Proteins in ribosome-enriched pellets from mouse liver (1 to 137 of 275)

Liver from young adult male C57BL/6 mice was homogenized, and ribosomes were pelleted through a dense sucrose cushion by prolonged ultracentrifugation. This enriches ribosomes, but the pellet is crude. It also carries abundant cytosolic proteins, RNA-binding proteins and other large assemblies that sediment with ribosomes.

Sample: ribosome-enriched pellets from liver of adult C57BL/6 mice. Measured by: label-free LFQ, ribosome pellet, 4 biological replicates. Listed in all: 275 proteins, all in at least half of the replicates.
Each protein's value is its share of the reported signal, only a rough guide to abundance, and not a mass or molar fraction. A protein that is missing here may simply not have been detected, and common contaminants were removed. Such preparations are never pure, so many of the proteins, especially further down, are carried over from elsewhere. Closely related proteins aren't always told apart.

{"gene": "Ass1", "protein_name": "Argininosuccinate synthase", "share (ppm)": 45000, "detected_in": "4/4", "known_location": "cytoplasm and cytosol"}
{"gene": "Bhmt", "protein_name": "Betaine--homocysteine S-methyltransferase 1", "share (ppm)": 21000, "detected_in": "4/4", "known_location": "cytoplasm and cytosol"}
{"gene": "Aldob", "protein_name": "Fructose-bisphosphate aldolase B", "share (ppm)": 21000, "detected_in": "4/4", "known_location": "cytoplasm and cytosol"}
{"gene": "Hspa8", "protein_name": "Heat shock cognate 71 kDa protein", "share (ppm)": 19000, "detected_in": "4/4", "known_location": "cytoplasm and melanosome"}
{"gene": "Gstp1/Gstp2", "protein_name": "Glutathione S-transferase P 1", "share (ppm)": 19000, "detected_in": "4/4", "known_location": "cytoplasm and mitochondrion"}
{"gene": "Aldh1l1", "protein_name": "Cytosolic 10-formyltetrahydrofolate dehydrogenase", "share (ppm)": 16000, "detected_in": "4/4", "known_location": "cytoplasm and cytosol"}
{"gene": "Rpl6", "protein_name": "Large ribosomal subunit protein eL6", "share (ppm)": 15000, "detected_in": "4/4", "known_location": "cytoplasm and cytosol"}
{"gene": "Rpsa", "protein_name": "Small ribosomal subunit protein uS2", "share (ppm)": 15000, "detected_in": "4/4", "known_location": "cell membrane and cytoplasm"}
{"gene": "Alb", "protein_name": "Albumin", "share (ppm)": 14000, "detected_in": "4/4", "known_location": "secreted"}
{"gene": "Fabp1", "protein_name": "Fatty acid-binding protein, liver", "share (ppm)": 14000, "detected_in": "4/4", "known_location": "cytoplasm"}
{"gene": "Rps3", "protein_name": "Small ribosomal subunit protein uS3", "share (ppm)": 13000, "detected_in": "4/4", "known_location": "cytoplasm and nucleus"}
{"gene": "Hspa5", "protein_name": "Endoplasmic reticulum chaperone BiP", "share (ppm)": 13000, "detected_in": "4/4", "known_location": "endoplasmic reticulum and melanosome"}
{"gene": "Actg1/Actb", "protein_name": "Actin, cytoplasmic 2", "share (ppm)": 13000, "detected_in": "4/4", "known_location": "cytoplasm and cytoskeleton"}
{"gene": "Rpl7", "protein_name": "Large ribosomal subunit protein uL30", "share (ppm)": 12000, "detected_in": "4/4", "known_location": "cytoplasm"}
{"gene": "Rpl7a", "protein_name": "Large ribosomal subunit protein eL8", "share (ppm)": 11000, "detected_in": "4/4", "known_location": "cytoplasm"}
{"gene": "Gstm1", "protein_name": "Glutathione S-transferase Mu 1", "share (ppm)": 11000, "detected_in": "4/4", "known_location": "cytoplasm"}
{"gene": "Rplp2", "protein_name": "Large ribosomal subunit protein P2", "share (ppm)": 11000, "detected_in": "4/4", "known_location": ""}
{"gene": "Rps3a", "protein_name": "Small ribosomal subunit protein eS1", "share (ppm)": 10000, "detected_in": "4/4", "known_location": "cytoplasm and nucleus"}
{"gene": "Eef1a1", "protein_name": "Elongation factor 1-alpha 1", "share (ppm)": 9900, "detected_in": "4/4", "known_location": "cytoplasm and nucleus"}
{"gene": "P4hb", "protein_name": "Protein disulfide-isomerase", "share (ppm)": 9900, "detected_in": "4/4", "known_location": "endoplasmic reticulum and melanosome"}
{"gene": "Rpl18", "protein_name": "Large ribosomal subunit protein eL18", "share (ppm)": 9800, "detected_in": "4/4", "known_location": "cytoplasm and cytosol"}
{"gene": "Rpl4", "protein_name": "Large ribosomal subunit protein uL4", "share (ppm)": 9800, "detected_in": "4/4", "known_location": "cytoplasm"}
{"gene": "Rpl3", "protein_name": "Large ribosomal subunit protein uL3", "share (ppm)": 9800, "detected_in": "4/4", "known_location": "nucleus and nucleolus"}
{"gene": "Rpl13", "protein_name": "Large ribosomal subunit protein eL13", "share (ppm)": 9700, "detected_in": "4/4", "known_location": "cytoplasm"}
{"gene": "Rps16", "protein_name": "Small ribosomal subunit protein uS9", "share (ppm)": 9500, "detected_in": "4/4", "known_location": "cytoplasm and nucleus"}
{"gene": "Rps9", "protein_name": "Small ribosomal subunit protein uS4", "share (ppm)": 9500, "detected_in": "4/4", "known_location": "cytoplasm and nucleus"}
{"gene": "Cps1", "protein_name": "Carbamoyl-phosphate synthase [ammonia], mitochondrial", "share (ppm)": 9200, "detected_in": "4/4", "known_location": "mitochondrion and nucleus"}
{"gene": "Rps18", "protein_name": "Small ribosomal subunit protein uS13", "share (ppm)": 9200, "detected_in": "4/4", "known_location": "cytoplasm"}
{"gene": "Rpl11", "protein_name": "Large ribosomal subunit protein uL5", "share (ppm)": 8500, "detected_in": "4/4", "known_location": "nucleus and nucleolus"}
{"gene": "Rplp0", "protein_name": "Large ribosomal subunit protein uL10", "share (ppm)": 8200, "detected_in": "4/4", "known_location": "nucleus and cytoplasm"}
{"gene": "Rps8", "protein_name": "Small ribosomal subunit protein eS8", "share (ppm)": 7800, "detected_in": "4/4", "known_location": "cytoplasm and membrane"}
{"gene": "Hpd", "protein_name": "4-hydroxyphenylpyruvate dioxygenase", "share (ppm)": 7700, "detected_in": "4/4", "known_location": "cytoplasm and endoplasmic reticulum"}
{"gene": "Arg1", "protein_name": "Arginase-1", "share (ppm)": 7600, "detected_in": "4/4", "known_location": "cytoplasm and cytoplasmic granule"}
{"gene": "Ahcy", "protein_name": "Adenosylhomocysteinase", "share (ppm)": 7400, "detected_in": "4/4", "known_location": "cytoplasm and melanosome"}
{"gene": "Rps2", "protein_name": "Small ribosomal subunit protein uS5", "share (ppm)": 7300, "detected_in": "4/4", "known_location": "cytoplasm and nucleus"}
{"gene": "Rps19", "protein_name": "Small ribosomal subunit protein eS19", "share (ppm)": 7200, "detected_in": "4/4", "known_location": "cytoplasm and nucleus"}
{"gene": "Rps6", "protein_name": "Small ribosomal subunit protein eS6", "share (ppm)": 7000, "detected_in": "4/4", "known_location": "cytoplasm and nucleus"}
{"gene": "Mthfd1", "protein_name": "C-1-tetrahydrofolate synthase, cytoplasmic", "share (ppm)": 7000, "detected_in": "4/4", "known_location": "cytoplasm"}
{"gene": "Fbp1", "protein_name": "Fructose-1,6-bisphosphatase 1", "share (ppm)": 6900, "detected_in": "4/4", "known_location": ""}
{"gene": "Rpl28", "protein_name": "Large ribosomal subunit protein eL28", "share (ppm)": 6900, "detected_in": "4/4", "known_location": "cytoplasm"}
{"gene": "Rpl22", "protein_name": "Large ribosomal subunit protein eL22", "share (ppm)": 6700, "detected_in": "3/4", "known_location": "cytoplasm"}
{"gene": "Rpl14", "protein_name": "Large ribosomal subunit protein eL14", "share (ppm)": 6500, "detected_in": "4/4", "known_location": "cytoplasm"}
{"gene": "Hsp90b1", "protein_name": "Endoplasmin", "share (ppm)": 6300, "detected_in": "4/4", "known_location": "endoplasmic reticulum and sarcoplasmic reticulum lumen"}
{"gene": "Selenbp1/Selenbp2", "protein_name": "Methanethiol oxidase", "share (ppm)": 6300, "detected_in": "4/4", "known_location": "nucleus and cytoplasm"}
{"gene": "Rps11", "protein_name": "Small ribosomal subunit protein uS17", "share (ppm)": 6200, "detected_in": "4/4", "known_location": "cytoplasm and nucleus"}
{"gene": "H4c1", "protein_name": "Histone H4", "share (ppm)": 6100, "detected_in": "4/4", "known_location": "nucleus and chromosome"}
{"gene": "Caprin1", "protein_name": "Caprin-1", "share (ppm)": 6000, "detected_in": "4/4", "known_location": "cytoplasm and cytoplasmic ribonucleoprotein granule"}
{"gene": "Rps13", "protein_name": "Small ribosomal subunit protein uS15", "share (ppm)": 5900, "detected_in": "4/4", "known_location": "cytoplasm and nucleus"}
{"gene": "Rpl12", "protein_name": "Large ribosomal subunit protein uL11", "share (ppm)": 5800, "detected_in": "3/4", "known_location": "cytoplasm"}
{"gene": "Rpl10a", "protein_name": "Large ribosomal subunit protein uL1", "share (ppm)": 5700, "detected_in": "4/4", "known_location": "cytoplasm"}
{"gene": "Eno1", "protein_name": "Alpha-enolase", "share (ppm)": 5700, "detected_in": "4/4", "known_location": "cytoplasm and cell membrane"}
{"gene": "Hsp90ab1", "protein_name": "Heat shock protein HSP 90-beta", "share (ppm)": 5600, "detected_in": "4/4", "known_location": "cytoplasm and melanosome"}
{"gene": "Gapdh", "protein_name": "Glyceraldehyde-3-phosphate dehydrogenase", "share (ppm)": 5600, "detected_in": "4/4", "known_location": "cytoplasm and cytosol"}
{"gene": "Cyp2d10", "protein_name": "Cytochrome P450 2D10", "share (ppm)": 5500, "detected_in": "4/4", "known_location": "endoplasmic reticulum and microsome membrane"}
{"gene": "Pygl", "protein_name": "Glycogen phosphorylase, liver form", "share (ppm)": 5500, "detected_in": "4/4", "known_location": "cytoplasm and cytosol"}
{"gene": "Rps14", "protein_name": "Small ribosomal subunit protein uS11", "share (ppm)": 5500, "detected_in": "4/4", "known_location": "cytoplasm and nucleus"}
{"gene": "Gnmt", "protein_name": "Glycine N-methyltransferase", "share (ppm)": 5400, "detected_in": "3/4", "known_location": "cytoplasm"}
{"gene": "Rack1", "protein_name": "Small ribosomal subunit protein RACK1", "share (ppm)": 5400, "detected_in": "3/4", "known_location": "cell membrane and cytoplasm"}
{"gene": "Gsta3", "protein_name": "Glutathione S-transferase A3", "share (ppm)": 5100, "detected_in": "4/4", "known_location": "cytoplasm"}
{"gene": "Ftcd", "protein_name": "Formimidoyltransferase-cyclodeaminase", "share (ppm)": 5100, "detected_in": "4/4", "known_location": "cytoplasm and cytoskeleton"}
{"gene": "Pabpc1", "protein_name": "Polyadenylate-binding protein 1", "share (ppm)": 5000, "detected_in": "4/4", "known_location": "cytoplasm and stress granule"}
{"gene": "Rps23", "protein_name": "Small ribosomal subunit protein uS12", "share (ppm)": 5000, "detected_in": "4/4", "known_location": "cytoplasm and cytosol"}
{"gene": "Rpl23a", "protein_name": "Large ribosomal subunit protein uL23", "share (ppm)": 4900, "detected_in": "4/4", "known_location": "cytoplasm and nucleus"}
{"gene": "Rpl5", "protein_name": "Large ribosomal subunit protein uL18", "share (ppm)": 4900, "detected_in": "4/4", "known_location": "cytoplasm and nucleus"}
{"gene": "Vcp", "protein_name": "Transitional endoplasmic reticulum ATPase", "share (ppm)": 4600, "detected_in": "4/4", "known_location": "cytoplasm and cytosol"}
{"gene": "Dbi", "protein_name": "Acyl-CoA-binding protein", "share (ppm)": 4600, "detected_in": "4/4", "known_location": "endoplasmic reticulum and Golgi"}
{"gene": "Fasn", "protein_name": "Fatty acid synthase", "share (ppm)": 4600, "detected_in": "3/4", "known_location": "cytoplasm and melanosome"}
{"gene": "Rpl9", "protein_name": "Large ribosomal subunit protein uL6", "share (ppm)": 4400, "detected_in": "4/4", "known_location": "cytoplasm"}
{"gene": "H2ac20/Hist2h2aa1/H2ac21", "protein_name": "Histone H2A type 2-C", "share (ppm)": 4300, "detected_in": "3/4", "known_location": "nucleus and chromosome"}
{"gene": "Rpl13a", "protein_name": "Large ribosomal subunit protein uL13", "share (ppm)": 4300, "detected_in": "4/4", "known_location": "cytoplasm"}
{"gene": "Rpl15", "protein_name": "Large ribosomal subunit protein eL15", "share (ppm)": 4300, "detected_in": "4/4", "known_location": "cytoplasm"}
{"gene": "Rpl35", "protein_name": "Large ribosomal subunit protein uL29", "share (ppm)": 4300, "detected_in": "4/4", "known_location": "cytoplasm"}
{"gene": "Rps5", "protein_name": "Small ribosomal subunit protein uS7", "share (ppm)": 4200, "detected_in": "4/4", "known_location": "cytoplasm and nucleus"}
{"gene": "Rpl21", "protein_name": "Large ribosomal subunit protein eL21", "share (ppm)": 4100, "detected_in": "4/4", "known_location": "cytoplasm and cytosol"}
{"gene": "Rpl19", "protein_name": "Large ribosomal subunit protein eL19", "share (ppm)": 4100, "detected_in": "4/4", "known_location": "cytoplasm"}
{"gene": "Rpl31", "protein_name": "Large ribosomal subunit protein eL31", "share (ppm)": 4100, "detected_in": "4/4", "known_location": "cytoplasm"}
{"gene": "Rpl8", "protein_name": "Large ribosomal subunit protein uL2", "share (ppm)": 4100, "detected_in": "3/4", "known_location": "cytoplasm"}
{"gene": "Prdx1", "protein_name": "Peroxiredoxin-1", "share (ppm)": 4000, "detected_in": "4/4", "known_location": "cytoplasm"}
{"gene": "Cyp2f2", "protein_name": "Cytochrome P450 2F2", "share (ppm)": 3900, "detected_in": "4/4", "known_location": "endoplasmic reticulum and microsome membrane"}
{"gene": "Hist1h2bp/H2bc12/H2bc4/…", "protein_name": "Histone H2B type 1-P", "share (ppm)": 3900, "detected_in": "4/4", "known_location": "nucleus and chromosome"}
{"gene": "Rps28", "protein_name": "Small ribosomal subunit protein eS28", "share (ppm)": 3800, "detected_in": "4/4", "known_location": "cytoplasm and cytosol"}
{"gene": "Cat", "protein_name": "Catalase", "share (ppm)": 3800, "detected_in": "4/4", "known_location": "peroxisome"}
{"gene": "Rpl29", "protein_name": "Large ribosomal subunit protein eL29", "share (ppm)": 3800, "detected_in": "3/4", "known_location": "cytoplasm"}
{"gene": "Pdia3", "protein_name": "Protein disulfide-isomerase A3", "share (ppm)": 3800, "detected_in": "4/4", "known_location": "endoplasmic reticulum and melanosome"}
{"gene": "Aldh1a1", "protein_name": "Aldehyde dehydrogenase 1A1", "share (ppm)": 3800, "detected_in": "4/4", "known_location": "cytoplasm and cytosol"}
{"gene": "Rida", "protein_name": "2-iminobutanoate/2-iminopropanoate deaminase", "share (ppm)": 3700, "detected_in": "3/4", "known_location": "cytoplasm and nucleus"}
{"gene": "Ugt2b17", "protein_name": "UDP-glucuronosyltransferase 2B17", "share (ppm)": 3700, "detected_in": "4/4", "known_location": "endoplasmic reticulum"}
{"gene": "Ncl", "protein_name": "Nucleolin", "share (ppm)": 3700, "detected_in": "4/4", "known_location": "nucleus and nucleolus"}
{"gene": "Ces1d", "protein_name": "Carboxylesterase 1D", "share (ppm)": 3600, "detected_in": "4/4", "known_location": "endoplasmic reticulum and cytoplasm"}
{"gene": "Mdh1", "protein_name": "Malate dehydrogenase, cytoplasmic", "share (ppm)": 3600, "detected_in": "4/4", "known_location": "cytoplasm and cytosol"}
{"gene": "Rpl23", "protein_name": "Large ribosomal subunit protein uL14", "share (ppm)": 3600, "detected_in": "4/4", "known_location": "cytoplasm"}
{"gene": "Asl", "protein_name": "Argininosuccinate lyase", "share (ppm)": 3500, "detected_in": "4/4", "known_location": ""}
{"gene": "Rps7", "protein_name": "Small ribosomal subunit protein eS7", "share (ppm)": 3500, "detected_in": "4/4", "known_location": "cytoplasm and cytoskeleton"}
{"gene": "Ldha", "protein_name": "L-lactate dehydrogenase A chain", "share (ppm)": 3500, "detected_in": "4/4", "known_location": "cytoplasm"}
{"gene": "Rpl30", "protein_name": "Large ribosomal subunit protein eL30", "share (ppm)": 3400, "detected_in": "4/4", "known_location": "cytoplasm"}
{"gene": "Tuba1c/Tuba1b", "protein_name": "Tubulin alpha-1C chain", "share (ppm)": 3400, "detected_in": "4/4", "known_location": "cytoplasm and cytoskeleton"}
{"gene": "Rps17", "protein_name": "Small ribosomal subunit protein eS17", "share (ppm)": 3300, "detected_in": "4/4", "known_location": "cytoplasm and nucleus"}
{"gene": "Tkfc", "protein_name": "Triokinase/FMN cyclase", "share (ppm)": 3300, "detected_in": "4/4", "known_location": ""}
{"gene": "Fah", "protein_name": "Fumarylacetoacetase", "share (ppm)": 3300, "detected_in": "4/4", "known_location": ""}
{"gene": "Ces3a", "protein_name": "Carboxylesterase 3A", "share (ppm)": 3200, "detected_in": "4/4", "known_location": "endoplasmic reticulum"}
{"gene": "Uroc1", "protein_name": "Urocanate hydratase", "share (ppm)": 3100, "detected_in": "4/4", "known_location": ""}
{"gene": "Got1", "protein_name": "Aspartate aminotransferase, cytoplasmic", "share (ppm)": 3100, "detected_in": "4/4", "known_location": "cytoplasm"}
{"gene": "Snd1", "protein_name": "Staphylococcal nuclease domain-containing protein 1", "share (ppm)": 3000, "detected_in": "4/4", "known_location": "cytoplasm and nucleus"}
{"gene": "Ca3", "protein_name": "Carbonic anhydrase 3", "share (ppm)": 3000, "detected_in": "4/4", "known_location": "cytoplasm"}
{"gene": "Rps10", "protein_name": "Small ribosomal subunit protein eS10", "share (ppm)": 2900, "detected_in": "4/4", "known_location": "cytoplasm and nucleus"}
{"gene": "Ephx2", "protein_name": "Bifunctional epoxide hydrolase 2", "share (ppm)": 2900, "detected_in": "4/4", "known_location": "cytoplasm and peroxisome"}
{"gene": "Cth", "protein_name": "Cystathionine gamma-lyase", "share (ppm)": 2900, "detected_in": "4/4", "known_location": "cytoplasm"}
{"gene": "H1-2", "protein_name": "Histone H1.2", "share (ppm)": 2800, "detected_in": "4/4", "known_location": "nucleus and chromosome"}
{"gene": "Cyb5a", "protein_name": "Cytochrome b5", "share (ppm)": 2800, "detected_in": "3/4", "known_location": "endoplasmic reticulum and microsome membrane"}
{"gene": "Rpl24", "protein_name": "Large ribosomal subunit protein eL24", "share (ppm)": 2800, "detected_in": "4/4", "known_location": "cytoplasm"}
{"gene": "Adh1", "protein_name": "Alcohol dehydrogenase 1", "share (ppm)": 2800, "detected_in": "4/4", "known_location": "cytoplasm"}
{"gene": "Rps24", "protein_name": "Small ribosomal subunit protein eS24", "share (ppm)": 2800, "detected_in": "4/4", "known_location": "cytoplasm and nucleus"}
{"gene": "Rps4x", "protein_name": "Small ribosomal subunit protein eS4", "share (ppm)": 2700, "detected_in": "4/4", "known_location": "cytoplasm and nucleus"}
{"gene": "Rps15", "protein_name": "Small ribosomal subunit protein uS19", "share (ppm)": 2700, "detected_in": "4/4", "known_location": "cytoplasm"}
{"gene": "Rpl38", "protein_name": "Large ribosomal subunit protein eL38", "share (ppm)": 2700, "detected_in": "4/4", "known_location": "cytoplasm"}
{"gene": "Rpl17", "protein_name": "Large ribosomal subunit protein uL22", "share (ppm)": 2700, "detected_in": "4/4", "known_location": "cytoplasm"}
{"gene": "Fmo5", "protein_name": "Flavin-containing monooxygenase 5", "share (ppm)": 2600, "detected_in": "4/4", "known_location": "microsome membrane and endoplasmic reticulum"}
{"gene": "Rps21", "protein_name": "Small ribosomal subunit protein eS21", "share (ppm)": 2600, "detected_in": "4/4", "known_location": "cytoplasm and cytosol"}
{"gene": "Pa2g4", "protein_name": "Proliferation-associated protein 2G4", "share (ppm)": 2600, "detected_in": "4/4", "known_location": "cytoplasm and nucleus"}
{"gene": "Tubb4b", "protein_name": "Tubulin beta-4B chain", "share (ppm)": 2600, "detected_in": "4/4", "known_location": "cytoplasm and cytoskeleton"}
{"gene": "Agl", "protein_name": "Protein Agl", "share (ppm)": 2500, "detected_in": "4/4", "known_location": ""}
{"gene": "Rgn", "protein_name": "Regucalcin", "share (ppm)": 2400, "detected_in": "4/4", "known_location": "cytoplasm"}
{"gene": "Sord", "protein_name": "Sorbitol dehydrogenase", "share (ppm)": 2400, "detected_in": "3/4", "known_location": "mitochondrion and cell projection"}
{"gene": "Ces1f", "protein_name": "Carboxylesterase 1F", "share (ppm)": 2400, "detected_in": "4/4", "known_location": "lipid droplet and cytoplasm"}
{"gene": "Ptbp1", "protein_name": "Polypyrimidine tract-binding protein 1", "share (ppm)": 2300, "detected_in": "4/4", "known_location": "nucleus"}
{"gene": "G3bp1", "protein_name": "Ras GTPase-activating protein-binding protein 1", "share (ppm)": 2300, "detected_in": "4/4", "known_location": "cytoplasm and cytosol"}
{"gene": "Prdx6", "protein_name": "Peroxiredoxin-6", "share (ppm)": 2300, "detected_in": "4/4", "known_location": "cytoplasm and lysosome"}
{"gene": "Rps20", "protein_name": "Small ribosomal subunit protein uS10", "share (ppm)": 2300, "detected_in": "4/4", "known_location": "cytoplasm"}
{"gene": "Tpi1", "protein_name": "Triosephosphate isomerase", "share (ppm)": 2300, "detected_in": "3/4", "known_location": "cytoplasm"}
{"gene": "Rps15a", "protein_name": "Small ribosomal subunit protein uS8", "share (ppm)": 2300, "detected_in": "3/4", "known_location": "cytoplasm and nucleus"}
{"gene": "Rps25", "protein_name": "Small ribosomal subunit protein eS25", "share (ppm)": 2300, "detected_in": "2/4", "known_location": "cytoplasm"}
{"gene": "Stbd1", "protein_name": "Starch-binding domain-containing protein 1", "share (ppm)": 2200, "detected_in": "4/4", "known_location": "preautophagosomal structure membrane and endoplasmic reticulum"}
{"gene": "Rpl26", "protein_name": "Large ribosomal subunit protein uL24", "share (ppm)": 2200, "detected_in": "4/4", "known_location": "cytoplasm"}
{"gene": "Idh1", "protein_name": "Isocitrate dehydrogenase [NADP] cytoplasmic", "share (ppm)": 2100, "detected_in": "4/4", "known_location": "cytoplasm and cytosol"}
{"gene": "Ppia", "protein_name": "Peptidyl-prolyl cis-trans isomerase A", "share (ppm)": 2100, "detected_in": "4/4", "known_location": "cytoplasm and secreted"}
{"gene": "Psma7/Psma8", "protein_name": "Proteasome subunit alpha type-7", "share (ppm)": 2100, "detected_in": "3/4", "known_location": "cytoplasm and nucleus"}
{"gene": "Rps27a/Uba52/Ubb/…", "protein_name": "Ubiquitin-ribosomal protein eS31 fusion protein", "share (ppm)": 2000, "detected_in": "3/4", "known_location": "cytoplasm and nucleus"}

Ribosomal proteins of both subunits sit among very abundant hepatocyte enzymes such as argininosuccinate synthase, betaine-homocysteine methyltransferase and aldolase B. Other urea-cycle enzymes (Cps1, Arg1) are also present, showing how much non-ribosomal liver protein carries into the pellet. The four replicates come from two mice.